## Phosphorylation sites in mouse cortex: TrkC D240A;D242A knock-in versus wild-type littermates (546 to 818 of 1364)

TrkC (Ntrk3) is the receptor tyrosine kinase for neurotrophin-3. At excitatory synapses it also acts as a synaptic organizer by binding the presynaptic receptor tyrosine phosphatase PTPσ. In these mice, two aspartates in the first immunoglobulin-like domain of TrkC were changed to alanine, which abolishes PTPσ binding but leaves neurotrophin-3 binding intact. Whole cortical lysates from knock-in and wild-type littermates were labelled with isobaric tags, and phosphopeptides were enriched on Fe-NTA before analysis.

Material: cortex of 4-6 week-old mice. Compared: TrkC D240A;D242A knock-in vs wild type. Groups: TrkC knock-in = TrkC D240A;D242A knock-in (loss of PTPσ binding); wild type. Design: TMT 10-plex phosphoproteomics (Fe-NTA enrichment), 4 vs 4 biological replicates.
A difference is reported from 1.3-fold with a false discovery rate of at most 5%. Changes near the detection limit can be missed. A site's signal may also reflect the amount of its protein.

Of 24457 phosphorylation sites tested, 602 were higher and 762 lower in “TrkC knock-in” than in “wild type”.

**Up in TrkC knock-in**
Breast carcinoma-amplified sequence 1 homolog (Bcas1 T375) [Q80YN3]: 1.4-fold; Metabotropic glycine receptor (Gpr158 T939) [Q8C419]: 1.4-fold; E3 ubiquitin-protein ligase UBR3 (Ubr3 S1055) [Q5U430]: 1.4-fold; Proton-associated sugar transporter A (Slc45a1 S442) [Q8BIV7]: 1.4-fold; Sorbin and SH3 domain-containing protein 2 (Sorbs2 S463+S474) [Q3UTJ2]: 1.4-fold; Protein kinase C theta type (Prkcq T538) [Q02111]: 1.4-fold; Ubiquitin carboxyl-terminal hydrolase CYLD (Cyld S556) [Q80TQ2]: 1.4-fold; G protein-coupled receptor kinase 5 (Grk5 S566) [Q8VEB1]: 1.4-fold; X-ray repair cross-complementing protein 5 (Xrcc5 S528) [P27641]: 1.4-fold; DENN domain-containing protein 4B (Dennd4b T1050) [Q3U1Y4]: 1.4-fold; Lysosomal cobalamin transport escort protein LMBD1 (Lmbrd1 S528) [Q8K0B2]: 1.4-fold; Protein PRRC2C (Prrc2c S964) [Q3TLH4]: 1.4-fold; Ribosomal protein S6 kinase alpha-5 (Rps6ka5 T815) [Q8C050]: 1.4-fold; Palmitoyltransferase ZDHHC18 (Zdhhc18 S19) [Q5Y5T2]: 1.4-fold; WD repeat-containing protein 13 (Wdr13 S79) [Q91V09]: 1.4-fold; Protein ZNF365 (Znf365 S346) [Q8BG89]: 1.4-fold; Nitric oxide synthase 1 (Nos1 S847) [Q9Z0J4]: 1.4-fold; A-kinase anchor protein 5 (Akap5 S79) [D3YVF0]: 1.4-fold.
Rho GTPase-activating protein 39 (Arhgap39 T614) [P59281]: 1.4-fold; Myosin phosphatase Rho-interacting protein (Mprip S364) [P97434]: 1.4-fold; Sodium-driven chloride bicarbonate exchanger (Slc4a10 S276) [Q5DTL9]: 1.4-fold; Pre-mRNA-splicing factor 38B (Prpf38b S478) [Q80SY5]: 1.4-fold; Tubulin polymerization-promoting protein family member 3 (Tppp3 S134) [Q9CRB6]: 1.4-fold; Rho GTPase-activating protein 33 (Arhgap33 T582) [Q80YF9]: 1.4-fold; Protein lifeguard 2 (Faim2 S7) [Q8K097]: 1.4-fold; Leucine zipper protein 1 (Luzp1 S411+S416) [Q8R4U7]: 1.4-fold; Neurofilament medium polypeptide (Nefm S605) [P08553]: 1.4-fold; Guanine nucleotide-binding protein G(o) subunit alpha (Gnao1 S314) [P18872]: 1.4-fold; Dedicator of cytokinesis protein 7 (Dock7 S440) [Q8R1A4]: 1.4-fold; Rho GTPase-activating protein 39 (Arhgap39 S380+S384) [P59281]: 1.4-fold; ATP-dependent RNA helicase DDX3X (Ddx3x S606) [Q62167]: 1.4-fold; Glycine receptor subunit alpha-3 (Glra3 S370) [Q91XP5]: 1.4-fold; Metastasis-associated protein MTA3 (Mta3 S454) [Q924K8]: 1.4-fold; Protein bassoon (Bsn S435) [O88737]: 1.4-fold; Serine/threonine-protein kinase TAO2 (Taok2 S480) [Q6ZQ29]: 1.4-fold; Sodium bicarbonate cotransporter 3 (Slc4a7 S960) [Q8BTY2]: 1.4-fold.
Solute carrier family 12 member 6 (Slc12a6 S1023) [Q924N4]: 1.4-fold; MARCKS-related protein (Marcksl1 S104) [P28667]: 1.4-fold; IQ motif and SEC7 domain-containing protein 1 (Iqsec1 S251) [Q8R0S2]: 1.4-fold; Oxysterol-binding protein-related protein 5 (Osbpl5 T64) [Q9ER64]: 1.4-fold; SPATS2-like protein (Spats2l T128) [Q91WJ7]: 1.4-fold; Microtubule-associated serine/threonine-protein kinase 1 (Mast1 S1501) [Q9R1L5]: 1.4-fold; Ras-specific guanine nucleotide-releasing factor RalGPS1 (Ralgps1 S298) [A2AR50]: 1.4-fold; Sorting nexin-17 (Snx17 T403) [Q8BVL3]: 1.4-fold; Neogenin (Neo1 S1209+T1219) [P97798]: 1.4-fold; Ankyrin-3 (Ank3 S1891) [G5E8K5]: 1.4-fold; Traf2 and NCK-interacting protein kinase (Tnik S672) [P83510]: 1.4-fold; Diacylglycerol kinase delta (Dgkd T45) [E9PUQ8]: 1.4-fold; E3 ubiquitin-protein ligase MYCBP2 (Mycbp2 S915) [Q7TPH6]: 1.4-fold; Bridge-like lipid transfer protein family member 1 (Bltp1 S2661) [A2AAE1]: 1.4-fold; Receptor-type tyrosine-protein phosphatase eta (Ptprj S912) [Q64455]: 1.4-fold; Brefeldin A-inhibited guanine nucleotide-exchange protein 2 (Arfgef2 S1031) [A2A5R2]: 1.4-fold; Voltage-dependent N-type calcium channel subunit alpha-1B (Cacna1b S2244) [O55017]: 1.4-fold; Macoilin (Maco1 S305) [Q7TQE6]: 1.4-fold.
Eukaryotic translation initiation factor 4B (Eif4b S283) [Q8BGD9]: 1.4-fold; Membrane-associated phosphatidylinositol transfer protein 1 (Pitpnm1 S621) [O35954]: 1.4-fold; Neuron navigator 1 (Nav1 S756) [Q8CH77]: 1.4-fold; Rab11 family-interacting protein 5 (Rab11fip5 S176) [Q8R361]: 1.4-fold; Brain-enriched guanylate kinase-associated protein (Begain S473+Y476) [Q68EF6]: 1.4-fold; Tau-tubulin kinase 1 (Ttbk1 S1100) [Q6PCN3]: 1.4-fold; Sodium channel protein type 2 subunit alpha (Scn2a S1931) [B1AWN6]: 1.4-fold; Protein kinase C gamma type (Prkcg S342) [P63318]: 1.4-fold; VPS10 domain-containing receptor SorCS2 (Sorcs2/Spen S1051) [Q9EPR5]: 1.4-fold; Protein phosphatase 1 regulatory subunit 3F (Ppp1r3f S628) [Q9JIG4]: 1.4-fold; G-protein coupled receptor 22 (Gpr22 S418) [Q8BZL4]: 1.4-fold; Histamine H1 receptor (Hrh1 S397+S399) [P70174]: 1.4-fold; Septin-9 (Septin9 S60) [Q80UG5]: 1.4-fold; Exocyst complex component 1 (Exoc1 S470+S473) [Q8R3S6]: 1.4-fold; Exophilin-5 (Exph5 S1724) [Q0VAV2]: 1.4-fold; Leucine zipper protein 1 (Luzp1 S612+S621) [Q8R4U7]: 1.4-fold; Neuron navigator 1 (Nav1 T940) [Q8CH77]: 1.4-fold; Sodium channel protein type 1 subunit alpha (Scn1a S528) [A2APX8]: 1.4-fold.
Serine/threonine-protein kinase DCLK1 (Dclk1 S334+S337) [Q9JLM8]: 1.4-fold; Anoctamin-3 (Ano3 S95) [A2AHL1]: 1.4-fold; Serine/threonine-protein kinase TAO2 (Taok2 T611) [Q6ZQ29]: 1.4-fold; Phosphofurin acidic cluster sorting protein 1 (Pacs1 S493) [Q8K212]: 1.4-fold; 182 kDa tankyrase-1-binding protein (Tnks1bp1 S1657) [P58871]: 1.4-fold; Phospholipid phosphatase-related protein type 4 (Plppr4 S608) [Q7TME0]: 1.4-fold; KICSTOR complex protein SZT2 (Szt2 S2958) [A2A9C3]: 1.4-fold; MAP7 domain-containing protein 1 (Map7d1 S759) [A2AJI0]: 1.4-fold; Huntingtin (Htt S620) [P42859]: 1.4-fold; Msx2-interacting protein (Spen S1448) [Q62504]: 1.4-fold; Protein furry homolog (Fry S2326) [E9Q8I9]: 1.4-fold; Nuclear receptor coactivator 1 (Ncoa1 T769) [P70365]: 1.4-fold; Adhesion G protein-coupled receptor B1 (Adgrb1 T1252) [Q3UHD1]: 1.4-fold; Intersectin-2 (Itsn2 S698) [Q9Z0R6]: 1.4-fold; Pericentriolar material 1 protein (Pcm1 S1729) [Q9R0L6]: 1.4-fold; Band 4.1-like protein 1 (Epb41l1 T517) [Q9Z2H5]: 1.4-fold; Caskin-1 (Caskin1 S390) [Q6P9K8]: 1.4-fold; [F-actin]-monooxygenase MICAL3 (Mical3 S662) [Q8CJ19]: 1.4-fold.
Arf-GAP with SH3 domain, ANK repeat and PH domain-containing protein 2 (Asap2 S288) [Q7SIG6]: 1.4-fold; WD repeat-containing protein 7 (Wdr7 S776) [Q920I9]: 1.4-fold; Metal transporter CNNM1 (Cnnm1 S839) [Q0GA42]: 1.4-fold; Sorbin and SH3 domain-containing protein 2 (Sorbs2 S463) [Q3UTJ2]: 1.4-fold; Serine/threonine-protein kinase MARK2 (Mark2 S453) [Q05512]: 1.4-fold; Sodium/hydrogen exchanger 1 (Slc9a1 S707) [Q61165]: 1.4-fold; Regulating synaptic membrane exocytosis protein 2 (Rims2 S309) [Q9EQZ7]: 1.4-fold; Immunoglobulin-like domain-containing receptor 2 (Ildr2 S414) [B5TVM2]: 1.4-fold; Death-inducer obliterator 1 (Dido1 S589) [Q8C9B9]: 1.4-fold; LIM domain and actin-binding protein 1 (Lima1 S70) [Q9ERG0]: 1.4-fold; Leucine zipper putative tumor suppressor 1 (Lzts1 S47+S50) [P60853]: 1.4-fold; DENN domain-containing protein 5A (Dennd5a S482) [Q6PAL8]: 1.4-fold; Serine/arginine repetitive matrix protein 2 (Srrm2 S1488) [Q8BTI8]: 1.4-fold; Bone morphogenetic protein receptor type-2 (Bmpr2 S532) [O35607]: 1.4-fold; Cyclin-dependent kinase 16 (Cdk16 S138) [Q04735]: 1.4-fold; Protein piccolo (Pclo T112) [Q9QYX7]: 1.4-fold; Protein piccolo (Pclo S617+S625) [Q9QYX7]: 1.4-fold; Syntaxin-1A (Stx1a S200) [O35526]: 1.4-fold.
Katanin p80 WD40 repeat-containing subunit B1 (Katnb1 S345) [Q8BG40]: 1.4-fold; Sprouty-related, EVH1 domain-containing protein 1 (Spred1 S309) [Q924S8]: 1.4-fold; Amphiphysin (Amph T34) [Q7TQF7]: 1.4-fold; Caskin-1 (Caskin1 T1125) [Q6P9K8]: 1.4-fold; Voltage-dependent L-type calcium channel subunit alpha-1C (Cacna1c S1881) [Q01815]: 1.4-fold; Microprocessor complex subunit DGCR8 (Dgcr8 S373+S377) [Q9EQM6]: 1.4-fold; Oxysterol-binding protein-related protein 10 (Osbpl10 S56) [S4R1M9]: 1.4-fold; Palmitoyltransferase ZDHHC5 (Zdhhc5 S455) [Q8VDZ4]: 1.4-fold; Arf-GAP with GTPase, ANK repeat and PH domain-containing protein 2 (Agap2 S656+S659) [Q3UHD9]: 1.4-fold; Teneurin-2 (Tenm2 S26) [Q9WTS5]: 1.4-fold; [F-actin]-monooxygenase MICAL3 (Mical3 S1692) [Q8CJ19]: 1.4-fold; Sodium-driven chloride bicarbonate exchanger (Slc4a10 S276+S280) [Q5DTL9]: 1.4-fold; Apical junction component 1 homolog (Ajm1 S448) [A2AJA9]: 1.4-fold; Sphingomyelin phosphodiesterase 3 (Smpd3 S292+S299) [Q9JJY3]: 1.4-fold; Microtubule-associated tumor suppressor candidate 2 homolog (Mtus2 S109) [Q3UHD3]: 1.4-fold; Protein phosphatase 1 regulatory subunit 12A (Ppp1r12a S526) [Q9DBR7]: 1.4-fold; Astrotactin-1 (Astn1 S376+S379) [Q61137]: 1.4-fold; SH3 and multiple ankyrin repeat domains protein 1 (Shank1 S1434) [D3YZU1]: 1.4-fold.
La-related protein 4B (Larp4b S500) [Q6A0A2]: 1.4-fold; Calcium/calmodulin-dependent protein kinase type II subunit beta (Camk2b S363+S367) [P28652]: 1.4-fold; Rho guanine nucleotide exchange factor 12 (Arhgef12 S22) [Q8R4H2]: 1.4-fold; Protein enabled homolog (Enah T696) [Q03173]: 1.4-fold; Protein LYRIC (Mtdh S297) [Q80WJ7]: 1.4-fold; Connector enhancer of kinase suppressor of ras 2 (Cnksr2 T431) [Q80YA9]: 1.4-fold; Adhesion G protein-coupled receptor L1 (Adgrl1 S1379) [Q80TR1]: 1.4-fold; Rab effector MyRIP (Myrip S296+S299) [Q8K3I4]: 1.4-fold; Phosphatidylinositol 4-phosphate 5-kinase type-1 alpha (Pip5k1a S443) [P70182]: 1.4-fold; Arf-GAP with SH3 domain, ANK repeat and PH domain-containing protein 1 (Asap1 S732+S741) [Q9QWY8]: 1.4-fold; Sorting nexin-30 (Snx30 S225) [Q8CE50]: 1.4-fold.

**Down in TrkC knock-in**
AP-3 complex subunit beta-2 (Ap3b2 S731+S736) [Q9JME5]: 1.5-fold; Kinectin (Ktn1 S75) [Q61595]: 1.5-fold; IQ motif and SEC7 domain-containing protein 2 (Iqsec2 T1118) [Q5DU25]: 1.5-fold; Rap guanine nucleotide exchange factor 2 (Rapgef2 S1255) [Q8CHG7]: 1.5-fold; Excitatory amino acid transporter 2 (Slc1a2 S530) [P43006]: 1.5-fold; Thyroid hormone receptor-associated protein 3 (Thrap3 S740+S743) [Q569Z6]: 1.5-fold; Serine/arginine repetitive matrix protein 2 (Srrm2 S722+S725) [Q8BTI8]: 1.5-fold; Metabotropic glycine receptor (Gpr158 S705+S708) [Q8C419]: 1.5-fold; Serine/threonine-protein kinase MARK2 (Mark2 S532) [Q05512]: 1.5-fold; Protein tweety homolog 3 (Ttyh3 S522) [Q6P5F7]: 1.5-fold; Palmitoyltransferase ZDHHC5 (Zdhhc5 S398+S406) [Q8VDZ4]: 1.5-fold; RNA-binding protein 12B-A (Rbm12b1/Rbm12b2 S254) [Q80YR9]: 1.5-fold; Adenylate cyclase type 9 (Adcy9 S365) [P51830]: 1.5-fold; Oxysterol-binding protein 2 (Osbp2 S281+S284) [Q5QNQ6]: 1.5-fold; DENN domain-containing protein 5B (Dennd5b S1068) [A2RSQ0]: 1.5-fold; Serine/arginine repetitive matrix protein 2 (Srrm2 S1592) [Q8BTI8]: 1.5-fold; Protein TANC2 (Tanc2 S430+T434) [A2A690]: 1.5-fold; Monocarboxylate transporter 1 (Slc16a1 S477) [P53986]: 1.5-fold; NMDA receptor synaptonuclear signaling and neuronal migration factor (Nsmf S307) [Q99NF2]: 1.5-fold; LIM and calponin homology domains-containing protein 1 (Limch1 S231) [Q3UH68]: 1.5-fold; F-box only protein 41 (Fbxo41 S395) [Q6NS60]: 1.5-fold; Neuronal acetylcholine receptor subunit alpha-4 (Chrna4 S427) [O70174]: 1.5-fold; Amyloid-beta A4 precursor protein-binding family A member 1 (Apba1 S573) [B2RUJ5]: 1.5-fold; Sequestosome-1 (Sqstm1 S334) [Q64337]: 1.5-fold.
Ras/Rap GTPase-activating protein SynGAP (Syngap1 T366) [F6SEU4]: 1.5-fold; Voltage-dependent L-type calcium channel subunit beta-4 (Cacnb4 S507) [Q8R0S4]: 1.5-fold; SUN domain-containing ossification factor (Suco S1222) [Q8C341]: 1.5-fold; Striated muscle-specific serine/threonine-protein kinase (Speg S2361) [Q62407]: 1.5-fold; Ankyrin repeat domain-containing protein 63 (Ankrd63 S193) [A2ARS0]: 1.5-fold; SLAIN motif-containing protein 2 (Slain2 S392) [Q8CI08]: 1.5-fold; Leucine-rich repeat-containing protein 7 (Lrrc7 S977) [Q80TE7]: 1.5-fold; Centrosomal protein of 170 kDa (Cep170 S1008) [Q6A065]: 1.5-fold; General transcription factor 3C polypeptide 6 (Gtf3c6 S180+T184) [Q9D8P7]: 1.5-fold; Plakophilin-4 (Pkp4 S335) [Q68FH0]: 1.5-fold; Peptidyl-prolyl cis-trans isomerase G (Ppig S742) [A2AR02]: 1.5-fold; Serine/arginine repetitive matrix protein 2 (Srrm2 S1778+S1780) [Q8BTI8]: 1.5-fold; Transformer-2 protein homolog beta (Tra2b S37) [P62996]: 1.5-fold; 2-oxoisovalerate dehydrogenase subunit alpha, mitochondrial (Bckdha S334) [P50136]: 1.5-fold; Protein piccolo (Pclo S4784) [Q9QYX7]: 1.5-fold; Dystrobrevin alpha (Dtna S568) [Q9D2N4]: 1.5-fold; Glutamate receptor ionotropic, NMDA 2A (Grin2a S1204) [P35436]: 1.5-fold; SPARC-like protein 1 (Sparcl1 S155) [P70663]: 1.5-fold; Band 4.1-like protein 1 (Epb41l1 S60) [Q9Z2H5]: 1.5-fold; Ras/Rap GTPase-activating protein SynGAP (Syngap1 S985) [F6SEU4]: 1.5-fold; Elongin-A (Eloa S309) [Q8CB77]: 1.5-fold; Neurobeachin (Nbea S1704+S1707) [Q9EPN1]: 1.5-fold; Tight junction protein 2 (Tjp2 S241) [Q9Z0U1]: 1.5-fold; NAD-dependent protein deacetylase sirtuin-2 (Sirt2 S372) [Q8VDQ8]: 1.5-fold.
Protein phosphatase 1 regulatory subunit 16A (Ppp1r16a S436) [Q923M0]: 1.5-fold; SNF-related serine/threonine-protein kinase (Snrk S362) [Q8VDU5]: 1.5-fold; DmX-like protein 1 (Dmxl1 S916) [Q6PNC0]: 1.5-fold; Cyclin-dependent kinase 14 (Cdk14 S119) [O35495]: 1.5-fold; SRC kinase signaling inhibitor 1 (Srcin1 S562) [Q9QWI6]: 1.5-fold; Sodium-dependent phosphate transporter 2 (Slc20a2 S316) [Q80UP8]: 1.5-fold; BCL11 transcription factor A (Bcl11a S718+S735) [Q9QYE3]: 1.5-fold; Zinc finger CCCH domain-containing protein 13 (Zc3h13 S1329) [E9Q784]: 1.5-fold; Nuclear receptor coactivator 7 (Ncoa7 S500) [Q6DFV7]: 1.5-fold; BCL2/adenovirus E1B 19 kDa protein-interacting protein 3 (Bnip3 S60+T66) [O55003]: 1.5-fold; Proton myo-inositol cotransporter (Slc2a13 S629) [Q3UHK1]: 1.5-fold; U2 snRNP-associated SURP motif-containing protein (U2surp S67) [Q6NV83]: 1.5-fold; CLK4-associating serine/arginine rich protein (Clasrp S437) [Q8CFC7]: 1.5-fold; Regulating synaptic membrane exocytosis protein 1 (Rims1 S1111) [Q99NE5]: 1.5-fold; Transformer-2 protein homolog beta (Tra2b S97+S99) [P62996]: 1.5-fold; G patch domain-containing protein 8 (Gpatch8 S1039) [A2A6A1]: 1.5-fold; 3',5'-cyclic-AMP phosphodiesterase 4A (Pde4a S85) [O89084]: 1.5-fold; Disintegrin and metalloproteinase domain-containing protein 22 (Adam22 S810) [Q9R1V6]: 1.5-fold; DmX-like protein 2 (Dmxl2 S473) [Q8BPN8]: 1.5-fold; Band 4.1-like protein 3 (Epb41l3 S451) [Q9WV92]: 1.5-fold; Methionine adenosyltransferase 2 subunit beta (Mat2b S282) [Q99LB6]: 1.5-fold; ARF GTPase-activating protein GIT2 (Git2 S396) [Q9JLQ2]: 1.5-fold; Metabotropic glycine receptor (Gpr158 S819) [Q8C419]: 1.5-fold; Potassium voltage-gated channel subfamily V member 1 (Kcnv1 S183) [Q8BZN2]: 1.5-fold.
Mitochondrial import receptor subunit TOM70 (Tomm70 S94) [Q9CZW5]: 1.5-fold; Neuron navigator 1 (Nav1 S1179) [Q8CH77]: 1.5-fold; Protein phosphatase 1 regulatory subunit 1B (Ppp1r1b S46) [Q60829]: 1.5-fold; Citron Rho-interacting kinase (Cit S2021) [P49025]: 1.5-fold; Protein bassoon (Bsn S980) [O88737]: 1.5-fold; Synapsin-3 (Syn3 S461) [Q8JZP2]: 1.5-fold; Dynactin subunit 1 (Dctn1 S320) [O08788]: 1.5-fold; Adipose-secreted signaling protein (Adissp T83) [Q9D1K7]: 1.5-fold; Serine/arginine repetitive matrix protein 2 (Srrm2 S1774+S1780) [Q8BTI8]: 1.5-fold; CXXC-type zinc finger protein 1 (Cxxc1 S138) [Q9CWW7]: 1.5-fold; DENN domain-containing protein 1A (Dennd1a S592) [Q8K382]: 1.5-fold; Pleckstrin homology-like domain family B member 2 (Phldb2 S465) [Q8K1N2]: 1.5-fold; Caskin-1 (Caskin1 S1036) [Q6P9K8]: 1.5-fold; Serine/arginine-rich splicing factor 10 (Srsf10 S158) [Q9R0U0]: 1.5-fold; Ras-specific guanine nucleotide-releasing factor RalGPS1 (Ralgps1 S435) [A2AR50]: 1.5-fold; PH and SEC7 domain-containing protein 2 (Psd2 S746) [Q6P1I6]: 1.5-fold; Phospholipid phosphatase-related protein type 4 (Plppr4 S549) [Q7TME0]: 1.5-fold; Immunoglobulin superfamily containing leucine-rich repeat protein 2 (Islr2 S687) [Q5RKR3]: 1.5-fold; Secretogranin-1 (Chgb S237) [P16014]: 1.5-fold; Atrophin-1 (Atn1 S34) [O35126]: 1.5-fold; Tau-tubulin kinase 1 (Ttbk1 S1236) [Q6PCN3]: 1.5-fold; Protein FAM171A2 (Fam171a2 S475) [A2A699]: 1.5-fold; Rabphilin-3A (Rph3a S271) [P47708]: 1.5-fold; Epidermal growth factor receptor substrate 15 (Eps15 S108) [P42567]: 1.5-fold.
Protein phosphatase Slingshot homolog 2 (Ssh2 S461) [Q5SW75]: 1.5-fold; Extended synaptotagmin-2 (Esyt2 S667) [Q3TZZ7]: 1.5-fold; Leucine zipper protein 1 (Luzp1 S411) [Q8R4U7]: 1.5-fold; Kelch-like protein 22 (Klhl22 T605) [Q99JN2]: 1.5-fold; Rabenosyn-5 (Rbsn S210+T211+S218) [Q80Y56]: 1.5-fold; Ena/VASP-like protein (Evl S240) [P70429]: 1.5-fold; Pleckstrin homology domain-containing family A member 6 (Plekha6 S459) [Q7TQG1]: 1.5-fold; Huntingtin-interacting protein 1 (Hip1 S320) [Q8VD75]: 1.5-fold; Regulating synaptic membrane exocytosis protein 1 (Rims1 S790) [Q99NE5]: 1.5-fold; Sorbin and SH3 domain-containing protein 2 (Sorbs2 S577) [Q3UTJ2]: 1.5-fold; Exocyst complex component 4 (Exoc4 S32) [O35382]: 1.5-fold; U2 snRNP-associated SURP motif-containing protein (U2surp S930+S932+S936) [Q6NV83]: 1.5-fold; Platelet-activating factor acetylhydrolase IB subunit beta (Pafah1b1 S109) [P63005]: 1.5-fold; Kinesin-like protein KIF26B (Kif26b S283) [Q7TNC6]: 1.5-fold; Apoptotic chromatin condensation inducer in the nucleus (Acin1 S583+S585+S586) [Q9JIX8]: 1.5-fold; Monocarboxylate transporter 1 (Slc16a1 S477+S482) [P53986]: 1.5-fold; Cytospin-B (Specc1 S324) [Q5SXY1]: 1.5-fold; Muscarinic acetylcholine receptor M1 (Chrm1 T455) [P12657]: 1.5-fold; Alpha-adducin (Add1 S427) [Q9QYC0]: 1.5-fold; Syntaxin-binding protein 5 (Stxbp5 S685) [Q8K400]: 1.5-fold; Nipped-B-like protein (Nipbl S1128) [Q6KCD5]: 1.5-fold; Microtubule cross-linking factor 3 (Mtcl3 S745) [Q6NZL0]: 1.5-fold; Protein LSM14 homolog A (Lsm14a S182+S183) [Q8K2F8]: 1.5-fold; IQ motif and SEC7 domain-containing protein 2 (Iqsec2 S1148) [Q5DU25]: 1.5-fold.
Hemoglobin subunit beta-1 (Hbb-b1 S88) [P02088]: 1.5-fold; Tight junction protein 2 (Tjp2 S1133+S1136) [Q9Z0U1]: 1.5-fold; Secretogranin-1 (Chgb S378) [P16014]: 1.5-fold; Signal-induced proliferation-associated 1-like protein 3 (Sipa1l3 S152) [G3X9J0]: 1.5-fold; Phosphatidylinositol 3,4,5-trisphosphate-dependent Rac exchanger 1 protein (Prex1 S1143) [Q69ZK0]: 1.5-fold; Neurofilament medium polypeptide (Nefm S715+S723) [P08553]: 1.5-fold; Lysosomal-trafficking regulator (Lyst S866) [P97412]: 1.5-fold; Ribosomal protein S6 kinase beta-1 (Rps6kb1 T250) [Q8BSK8]: 1.5-fold; Microtubule-associated protein 2 (Map2 S694) [P20357]: 1.5-fold; Regulator of G-protein signaling 14 (Rgs14 S203) [P97492]: 1.5-fold; Plasma membrane calcium-transporting ATPase 2 (Atp2b2 S1105) [Q9R0K7]: 1.5-fold; Partitioning defective 3 homolog (Pard3 S869) [Q99NH2]: 1.5-fold; Serine/arginine repetitive matrix protein 2 (Srrm2 S470) [Q8BTI8]: 1.5-fold; Paladin (Pald1 S45) [P70261]: 1.5-fold; Matrin-3 (Matr3 S14) [Q8K310]: 1.5-fold; Solute carrier family 12 member 2 (Slc12a2 S74) [P55012]: 1.5-fold.